**fructose-bisphosphate aldolase B (XP_017282704.1), Kryptolebias marmoratus**

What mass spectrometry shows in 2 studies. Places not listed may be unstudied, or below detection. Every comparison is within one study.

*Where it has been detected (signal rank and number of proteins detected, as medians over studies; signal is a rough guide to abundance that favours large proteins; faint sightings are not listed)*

* liver; no. 1 of 800 (1 study)
* brain; no. 280 of 810 (1 study)
* forebrain; no. 740 of 1200 (1 study)